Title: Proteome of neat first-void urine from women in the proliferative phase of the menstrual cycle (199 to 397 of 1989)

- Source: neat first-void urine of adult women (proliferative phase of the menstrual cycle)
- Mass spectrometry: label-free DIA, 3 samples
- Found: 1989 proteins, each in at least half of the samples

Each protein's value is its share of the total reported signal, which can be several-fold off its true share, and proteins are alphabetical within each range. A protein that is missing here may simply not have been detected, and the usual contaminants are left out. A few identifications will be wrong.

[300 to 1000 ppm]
gene	protein id
ACY1	Q03154
AKR7A2	O43488
ALDOB	P05062
ANXA1	P04083
ANXA2	P07355
BCAM	P50895
BCAN	Q96GW7
BHMT	Q93088
C3	P01024
CALB1	P05937
CCN5	O76076
CD300A	Q9UGN4
CD300E	Q496F6
CDH2	P19022
CILP2	Q8IUL8
CLEC4G	Q6UXB4
COCH	O43405
COMT	P21964
CPM	P14384
CSF1	P09603
CTSH	P09668
DPP4	P27487
DPT	Q07507
DSC2	Q02487
EEF1A1/EEF1A1P5	P68104
EFNA1	P20827
ENDOD1	O94919
EZR	P15311
FABP1	P07148
FAM3B	P58499
FBLN1	P23142
FBLN2	P98095
FBN1	P35555
FCGR3B	O75015
FLNB	O75369
FOLR1	P15328
GAPDH	P04406
GLB1	P16278
GNAI2	P04899
GPRC5B	Q9NZH0
GPRC5C	Q9NQ84
GUSB	P08236
H2AC4/H2AC11/H2AC7/…	P04908
IGHG3	P01860
IGKV1-8	A0A0C4DH67
IGKV2D-29	A0A075B6S2
IGKV3D-15	A0A087WSY6
LCN2	P80188
LDLR	P01130
LPA	P08519
LTBP2	Q14767
LYVE1	Q9Y5Y7
MADCAM1	Q13477
MMRN2	Q9H8L6
NCAM1	P13591
NECTIN2	Q92692
OLR1	P78380
PCOLCE	Q15113
PCSK1N	Q9UHG2
PECAM1	P16284
PGLYRP2	Q96PD5
PLG	P00747
PODXL	O00592
PPIA	P62937
PRCP	P42785
PRG2	P13727
S100A6	P06703
SDCBP	O00560
SELENBP1	Q13228
SERPINA6	P08185
SERPINB1	P30740
SIRPA	P78324
SPINK1	P00995
TNFRSF12A	Q9NP84
TNXB	P22105
TWSG1	Q9GZX9
YWHAZ	P63104
ZG16B	Q96DA0

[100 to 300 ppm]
gene	protein id
A2ML1	A8K2U0
ACTG2	P63267
ADGRL1	O94910
AFM	P43652
ALPL	P05186
ANGPTL2	Q9UKU9
ANXA11	P50995
ANXA5	P08758
APCS	P02743
APOA1	P02647
APOC2	P02655
APOM	O95445
APP	P05067
ASAH1	Q13510
ATP5F1A	P25705
ATP6AP1	Q15904
BGN	P21810
BROX	Q5VW32
BSG	P35613
BTD	P43251
C4A	P0C0L4
C4B	P0C0L5
CADM1	Q9BY67
CCN3	P48745
CD5L	O43866
CD84	Q9UIB8
CD9	P21926
CDH11	P55287
CDHR5	Q9HBB8
CEACAM6	P40199
CFD	P00746
CHL1	O00533
CHMP1B	Q7LBR1
CHMP5	Q9NZZ3
CLEC3B	P05452
CNDP2	Q96KP4
CNTFR	P26992
COL14A1	Q05707
COL4A2	P08572
COL6A3	P12111
COLEC12	Q5KU26
COMP	P49747
CPE	P16870
CTSA	P10619
CTTN	Q14247
DAG1	Q14118
DDR1	Q08345
DDR2	Q16832
DPP7	Q9UHL4
ECM1	Q16610
EIF6	P56537
ESAM	Q96AP7
EVPL	Q92817
FABP3	P05413
FCGBP	Q9Y6R7
FXYD2	P54710
GGT6	Q6P531
GINM1	Q9NU53
GLA	P06280
GNB2	P62879
GOLM1	Q8NBJ4
GP6	Q9HCN6
GUCA2A	Q02747
H3-3A	P84243
HEXA	P06865
HRG	P04196
HSPB1	P04792
HYAL1	Q12794
ICAM2	P13598
IFI30	P13284
IGFBP2	P18065
IGFBP3	P17936
IGHA2	P01877
IGKV2-30	P06310
IGLV2-8	P01709
IGLV8-61	A0A075B6I0
IGSF8	Q969P0
IST1	P53990
KIAA0319L	Q8IZA0
LAMC1	P11047
LAMP1	P11279
LAMP3	Q9UQV4
LDHB	P07195
LGALS9	O00182
LILRA5	A6NI73
LUM	P51884
MAN1A1	P33908
MELTF	P08582
MIEN1	Q9BRT3
MIF	P14174
NBL1	P41271
NECTIN4	Q96NY8
NTM	Q9P121
OLFM4	Q6UX06
OPCML	Q14982
PDCD1LG2	Q9BQ51
PGK1	P00558
PLAU	P00749
PLD3	Q8IV08
PRDX1	Q06830
RELT	Q969Z4
RHCG	Q9UBD6
RNF149	Q8NC42
ROR1	Q01973
RTN4RL2	Q86UN3
S100P	P25815
SERPINC1	P01008
SFRP4	Q6FHJ7
SIAE	Q9HAT2
SLC3A2	P08195
SLPI	P03973
SOD1	P00441
SULF2	Q8IWU5
THBS1	P07996
THY1	P04216
TNFRSF14	Q92956
TPI1	P60174
VCAM1	P19320
VPS4B	O75351
VTA1	Q9NP79
XPNPEP2	O43895